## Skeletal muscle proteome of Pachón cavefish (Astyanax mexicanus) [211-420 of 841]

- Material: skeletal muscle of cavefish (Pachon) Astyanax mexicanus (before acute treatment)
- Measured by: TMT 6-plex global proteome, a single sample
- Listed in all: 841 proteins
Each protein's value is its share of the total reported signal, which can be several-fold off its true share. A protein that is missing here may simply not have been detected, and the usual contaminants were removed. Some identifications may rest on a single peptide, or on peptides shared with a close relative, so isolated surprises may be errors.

- XP_022527461.1, aldose reductase-like | 440 ppm
- XP_007253688.1, glutathione S-transferase P | 440 ppm
- XP_007232730.1, eukaryotic translation initiation factor 5A-1 | 440 ppm
- XP_022526053.1, glutamate dehydrogenase, mitochondrial | 440 ppm
- XP_007245488.1, 14 kDa phosphohistidine phosphatase-like | 430 ppm
- XP_007244212.1, kelch-like protein 41b | 430 ppm
- XP_007231760.2, protein NipSnap homolog 2 | 430 ppm
- XP_007229166.1, 28S ribosomal protein S36, mitochondrial | 430 ppm
- XP_022520771.1, synaptic vesicle membrane protein VAT-1 homolog | 420 ppm
- XP_022532009.1, asparagine--tRNA ligase, cytoplasmic | 420 ppm
- XP_007227871.2, NADP-dependent malic enzyme-like | 420 ppm
- XP_007234238.2, MICOS complex subunit MIC60 isoform X1 | 420 ppm
- XP_022537352.1, succinate--CoA ligase | 410 ppm
- XP_022521520.1, myosin regulatory light chain 2, ventricular/cardiac muscle isoform | 410 ppm
- XP_007254456.2, ADP/ATP translocase 2 | 410 ppm
- XP_007245994.1, 14-3-3 protein epsilon isoform X1 | 410 ppm
- XP_007227815.1, ES1 protein homolog, mitochondrial-like | 410 ppm
- XP_007240436.1, aspartate aminotransferase, cytoplasmic | 410 ppm
- XP_007249095.1, protein FAM162B-like | 410 ppm
- XP_007236169.1, NADH-cytochrome b5 reductase 3 | 400 ppm
- XP_022529850.1, glycogen debranching enzyme | 400 ppm
- XP_022538503.1, serine/threonine-protein kinase Nek4 | 400 ppm
- XP_007243535.2, phosphotriesterase-related protein | 390 ppm
- XP_022540145.1, high mobility group protein B2 | 390 ppm
- XP_022524359.1, sarcalumenin-like isoform X1 | 390 ppm
- XP_022518281.1, alpha-1-antitrypsin homolog | 390 ppm
- XP_022536460.1, scavenger receptor class B member 1 | 380 ppm
- XP_015464209.2, superoxide dismutase | 380 ppm
- XP_022520788.1, sarcalumenin isoform X1 | 380 ppm
- XP_007253341.1, cytochrome b-c1 complex subunit 1, mitochondrial | 370 ppm
- XP_015463350.2, plectin isoform X1 | 370 ppm
- XP_022522111.1, mitochondrial 2-oxoglutarate/malate carrier protein | 370 ppm
- XP_022528060.1, voltage-dependent L-type calcium channel subunit beta-1 isoform X1 | 360 ppm
- XP_007250333.1, peptidyl-prolyl cis-trans isomerase A | 360 ppm
- XP_007249792.2, lamin-A | 350 ppm
- XP_022535056.1, glutathione S-transferase Mu 3 | 350 ppm
- XP_022533924.1, aspartyl/asparaginyl beta-hydroxylase isoform X2 | 340 ppm
- XP_007258720.1, UDP-N-acetylglucosamine transferase subunit ALG13 homolog | 340 ppm
- XP_022531389.1, immunoglobulin-like and fibronectin type III domain-containing protein 1 | 330 ppm
- XP_007252182.1, voltage-dependent calcium channel gamma-1 subunit | 330 ppm
- XP_022520866.1, capping protein, Arp2/3 and myosin-I linker protein 3-like | 330 ppm
- XP_022521835.1, uncharacterized protein LOC111191356 | 330 ppm
- XP_007244658.1, alpha-actinin-2 | 330 ppm
- XP_022523301.1, cytochrome c oxidase subunit 7C, mitochondrial | 330 ppm
- XP_007243489.1, histone H2A | 330 ppm
- XP_007251513.1, protein/nucleic acid deglycase DJ-1 | 330 ppm
- XP_022530838.1, immunoglobulin-like and fibronectin type III domain-containing protein 1 | 330 ppm
- XP_022530476.1, dystrophin isoform X1 | 320 ppm
- XP_022519755.1, pyruvate dehydrogenase E1 component subunit alpha, mitochondrial-like isoform X1 | 320 ppm
- XP_007250546.1, NADH dehydrogenase [ubiquinone] iron-sulfur protein 4, mitochondrial | 320 ppm
- XP_007251172.1, glial fibrillary acidic protein | 310 ppm
- XP_022518359.1, phosphoglucomutase-like protein 5 | 310 ppm
- XP_022526040.1, myozenin-1-like isoform X2 | 310 ppm
- XP_007250702.2, phosphoglucomutase-1-like | 310 ppm
- XP_022529941.1, protein S100-A1-like | 310 ppm
- XP_022531622.1, enoyl-CoA delta isomerase 1, mitochondrial | 300 ppm
- XP_022540380.1, enoyl-CoA hydratase, mitochondrial | 300 ppm
- XP_007253880.2, collagen alpha-1(XII) chain-like isoform X1 | 300 ppm
- XP_007247637.2, alpha-actinin-1 isoform X1 | 300 ppm
- XP_022531138.1, gelsolin-like | 290 ppm
- XP_022524240.1, adenylosuccinate lyase isoform X1 | 280 ppm
- XP_007241341.1, cytochrome c1, heme protein, mitochondrial | 280 ppm
- NP_001278186.1, heat shock protein HSP 90-alpha 1-like | 280 ppm
- XP_007241314.1, 40S ribosomal protein S2 | 280 ppm
- XP_007254136.2, histone-lysine N-methyltransferase SMYD1 isoform X1 | 280 ppm
- XP_007247883.1, actin, cytoplasmic 1 | 280 ppm
- XP_022521866.1, glyceraldehyde-3-phosphate dehydrogenase-like isoform X1 | 270 ppm
- XP_007259999.2, tubulin alpha chain-like | 270 ppm
- XP_007255768.2, reticulon-3-like isoform X1 | 270 ppm
- XP_022532743.1, steroid 17-alpha-hydroxylase/17,20 lyase-like | 270 ppm
- XP_007249218.1, 60S ribosomal protein L4 | 270 ppm
- XP_022519760.1, lipocalin-like | 270 ppm
- XP_022542278.1, reticulon-1-A-like isoform X2 | 260 ppm
- XP_007259061.2, decorin | 260 ppm
- XP_015461291.2, NADH dehydrogenase [ubiquinone] iron-sulfur protein 6, mitochondrial | 260 ppm
- XP_007233117.2, homeobox protein PKNOX1 isoform X1 | 260 ppm
- XP_007229777.1, peptidyl-prolyl cis-trans isomerase FKBP1B isoform X2 | 260 ppm
- XP_007230825.2, nucleoside diphosphate kinase A2 | 260 ppm
- XP_007241340.1, 14-3-3 protein beta/alpha-A-like | 260 ppm
- XP_022525473.1, vitellogenin-like | 250 ppm
- XP_007257791.1, NADH dehydrogenase [ubiquinone] 1 beta subcomplex subunit 9 | 250 ppm
- XP_022537292.1, protein NDRG2-like | 250 ppm
- XP_007245713.2, acidic leucine-rich nuclear phosphoprotein 32 family member E | 250 ppm
- XP_022523199.1, calcium/calmodulin-dependent protein kinase type II subunit beta isoform X1 | 250 ppm
- XP_007231134.1, 40S ribosomal protein S20 | 250 ppm
- XP_007244953.1, NADH dehydrogenase [ubiquinone] iron-sulfur protein 3, mitochondrial | 250 ppm
- XP_007256874.1, histone H1.0-B | 250 ppm
- XP_022534635.1, glycogenin-1 isoform X2 | 250 ppm
- XP_007240426.1, CDGSH iron-sulfur domain-containing protein 1 | 240 ppm
- XP_015459959.2, troponin I, slow skeletal muscle-like | 240 ppm
- XP_007260302.1, 60S acidic ribosomal protein P2 | 240 ppm
- XP_022534849.1, carbonic anhydrase-like | 240 ppm
- XP_022529764.1, apolipoprotein A-IV-like | 230 ppm
- XP_007259536.1, peroxiredoxin-6 | 230 ppm
- XP_007252683.3, cold-inducible RNA-binding protein B isoform X1 | 230 ppm
- XP_022530674.1, small integral membrane protein 11A-like | 230 ppm
- BAK42008.1, cytochrome oxidase subunit 2 (mitochondrion) | 230 ppm
- XP_007255889.2, heat shock protein beta-1-like | 230 ppm
- XP_007230636.1, NADH dehydrogenase [ubiquinone] flavoprotein 1, mitochondrial-like | 230 ppm
- XP_022533107.1, cytochrome c oxidase subunit 4 isoform 2, mitochondrial-like isoform X1 | 220 ppm
- XP_007229712.1, 14-3-3 protein epsilon | 220 ppm
- XP_007236527.2, heterogeneous nuclear ribonucleoprotein A0-like | 220 ppm
- XP_007239828.1, caveolae-associated protein 1-like | 220 ppm
- XP_007227826.2, 60 kDa heat shock protein, mitochondrial | 220 ppm
- XP_022529978.1, uncharacterized protein LOC103022775 isoform X1 | 220 ppm
- XP_007242077.1, 40S ribosomal protein S4, X isoform | 220 ppm
- XP_007235950.2, serine/threonine-protein phosphatase alpha-2 isoform | 220 ppm
- XP_007249918.1, troponin C, skeletal muscle-like | 210 ppm
- XP_007251394.1, 1-acyl-sn-glycerol-3-phosphate acyltransferase gamma | 210 ppm
- XP_007238259.2, hemoglobin subunit alpha-like | 210 ppm
- XP_007260810.2, beta-galactoside-binding lectin-like | 210 ppm
- XP_007256840.2, methylcrotonoyl-CoA carboxylase subunit alpha, mitochondrial | 210 ppm
- XP_015462284.1, troponin I, slow skeletal muscle-like | 210 ppm
- XP_022540933.1, glutathione S-transferase A4-like | 210 ppm
- XP_022525267.1, antihemorrhagic factor cHLP-B-like | 210 ppm
- XP_022531908.1, barrier-to-autointegration factor | 210 ppm
- XP_007230390.1, very-long-chain (3R)-3-hydroxyacyl-CoA dehydratase 1 | 210 ppm
- XP_007256404.2, keratin, type I cytoskeletal 18 | 210 ppm
- XP_022523247.1, cardiomyopathy-associated protein 5 | 200 ppm
- XP_022520311.1, short-chain specific acyl-CoA dehydrogenase, mitochondrial | 200 ppm
- XP_022525484.1, complement factor H-like | 200 ppm
- XP_007232364.1, delta(3,5)-Delta(2,4)-dienoyl-CoA isomerase, mitochondrial | 200 ppm
- XP_022519956.1, collagen alpha-3(VI) chain-like | 200 ppm
- XP_007238300.1, ATP synthase-coupling factor 6, mitochondrial | 200 ppm
- XP_007229339.2, annexin A5-like | 200 ppm
- XP_022527740.1, long-chain-fatty-acid--CoA ligase 1-like | 190 ppm
- XP_007250192.1, inorganic pyrophosphatase-like | 190 ppm
- XP_007251524.2, delta-1-pyrroline-5-carboxylate dehydrogenase, mitochondrial | 190 ppm
- XP_007240209.2, puromycin-sensitive aminopeptidase | 190 ppm
- XP_022534578.1, elongation factor 2 | 190 ppm
- XP_022531740.1, dihydrolipoyllysine-residue acetyltransferase component of pyruvate dehydrogenase complex, mitochondrial | 190 ppm
- XP_007239705.2, pyruvate kinase PKM isoform X2 | 190 ppm
- XP_007240094.1, myosin regulatory light chain 2, smooth muscle minor isoform-like | 190 ppm
- XP_022534031.1, NADH dehydrogenase [ubiquinone] iron-sulfur protein 2, mitochondrial | 180 ppm
- XP_022530304.1, peroxiredoxin-1 | 180 ppm
- XP_007233494.1, myosin regulatory light polypeptide 9-like | 180 ppm
- XP_022524230.1, major vault protein isoform X1 | 180 ppm
- XP_007248668.1, 14-3-3 protein gamma-B | 180 ppm
- XP_022524382.1, glyceraldehyde-3-phosphate dehydrogenase 2 isoform X1 | 180 ppm
- XP_007232353.1, ras-related protein Rap-1b | 180 ppm
- XP_007236691.2, myelin protein P0 isoform X1 | 180 ppm
- XP_022527095.1, laminin subunit beta-1-like | 180 ppm
- XP_022523437.1, NADH dehydrogenase [ubiquinone] 1 subunit C2-like, partial | 180 ppm
- XP_007246979.2, myosin-binding protein C, cardiac-type isoform X1 | 180 ppm
- XP_007236326.1, NADH dehydrogenase [ubiquinone] 1 alpha subcomplex subunit 2 | 180 ppm
- XP_007236708.2, NADH dehydrogenase [ubiquinone] 1 beta subcomplex subunit 5, mitochondrial | 170 ppm
- XP_007237623.2, 40S ribosomal protein S6 | 170 ppm
- XP_015456924.2, thioredoxin-like | 170 ppm
- XP_007244789.1, 40S ribosomal protein S25 | 170 ppm
- XP_007246736.1, translationally-controlled tumor protein | 170 ppm
- XP_022534625.1, tropomyosin alpha-1 chain-like isoform X1 | 170 ppm
- XP_022541169.1, alanine aminotransferase 2-like isoform X1 | 170 ppm
- XP_022524556.1, alpha-2-macroglobulin-like | 170 ppm
- XP_007235469.2, high mobility group-T protein-like | 170 ppm
- XP_022521706.1, mth938 domain-containing protein | 170 ppm
- XP_007257045.2, carnitine O-acetyltransferase isoform X1 | 170 ppm
- XP_007240416.1, core histone macro-H2A.2 | 170 ppm
- XP_022533612.1, laminin subunit gamma-1 | 160 ppm
- XP_007250310.2, uncharacterized protein LOC103034687 | 160 ppm
- XP_007249380.1, myelin P2 protein-like | 160 ppm
- XP_022537014.1, lamin-B1 isoform X1 | 160 ppm
- XP_015459023.2, 10 kDa heat shock protein, mitochondrial | 160 ppm
- XP_007251805.2, ubiquitin carboxyl-terminal hydrolase isozyme L3 | 160 ppm
- XP_022540392.1, vinculin isoform X1 | 160 ppm
- XP_007251241.1, parvalbumin alpha | 160 ppm
- XP_007245596.1, alcohol dehydrogenase class-3 | 160 ppm
- XP_007257094.1, beta-sarcoglycan | 160 ppm
- XP_022539131.1, myosin-9 | 160 ppm
- XP_022531883.1, myozenin-2-like | 160 ppm
- XP_007231977.1, 60S ribosomal protein L10a | 160 ppm
- XP_022531065.1, keratin, type I cytoskeletal 18-like | 160 ppm
- XP_022527922.1, isocitrate dehydrogenase | 150 ppm
- XP_007256373.2, prohibitin | 150 ppm
- XP_022518973.1, transitional endoplasmic reticulum ATPase | 150 ppm
- XP_022529975.1, 14-3-3 protein beta/alpha-A-like | 150 ppm
- XP_007247231.2, succinyl-CoA:3-ketoacid coenzyme A transferase 1, mitochondrial | 150 ppm
- XP_022527459.1, aldose reductase-like | 150 ppm
- XP_022529564.1, myosin-7-like | 150 ppm
- XP_015463151.1, tropomyosin alpha-4 chain-like isoform X1 | 150 ppm
- XP_007259111.2, hemopexin-like | 150 ppm
- XP_022531629.1, delta-sarcoglycan | 150 ppm
- XP_007250429.2, vimentin isoform X1 | 150 ppm
- XP_022534743.1, phosphorylase b kinase gamma catalytic chain, skeletal muscle/heart isoform | 150 ppm
- XP_007256932.1, 40S ribosomal protein S9 | 140 ppm
- XP_022535055.1, glutathione S-transferase Mu 3-like | 140 ppm
- XP_022521676.1, phosphorylase b kinase regulatory subunit beta | 140 ppm
- XP_022535688.1, liprin-beta-2-like | 140 ppm
- XP_007239219.2, ubiquitin-like modifier-activating enzyme 1 | 140 ppm
- XP_007250275.1, dehydrogenase/reductase SDR family member 4-like | 140 ppm
- XP_007228940.2, 2,4-dienoyl-CoA reductase, mitochondrial isoform X1 | 140 ppm
- XP_022535082.1, dihydropyridine-sensitive L-type skeletal muscle calcium channel subunit alpha-1-like | 140 ppm
- XP_007230281.2, replication factor C subunit 1 | 140 ppm
- XP_007231715.2, prostaglandin reductase 3 | 140 ppm
- XP_022537915.1, cullin-associated NEDD8-dissociated protein 1 | 140 ppm
- XP_022540497.1, calcium uniporter protein, mitochondrial | 140 ppm
- XP_015458174.2, histone H1-like | 140 ppm
- XP_015456479.2, proteoglycan 4-like | 140 ppm
- XP_007238252.2, hemoglobin subunit alpha-like | 130 ppm
- XP_007258600.1, high mobility group protein B1-like | 130 ppm
- XP_007231524.2, sorbitol dehydrogenase-like | 130 ppm
- XP_007228569.1, ras-related protein Rap-1A | 130 ppm
- XP_007260361.2, ras-related protein Rab-28 isoform X2 | 130 ppm
- XP_007248366.2, peripherin isoform X1 | 130 ppm
- XP_007252041.2, D-aspartate oxidase-like | 130 ppm
- XP_007254289.2, keratin, type I cytoskeletal 18-like | 130 ppm
- XP_022523069.1, myelin basic protein-like | 130 ppm
- XP_007230182.1, reticulon-4 isoform X6 | 130 ppm
- XP_007238486.1, NADH dehydrogenase [ubiquinone] 1 alpha subcomplex subunit 13 | 130 ppm
- XP_022530725.1, succinate dehydrogenase [ubiquinone] cytochrome b small subunit, mitochondrial | 130 ppm
- XP_007234192.2, beta-enolase | 130 ppm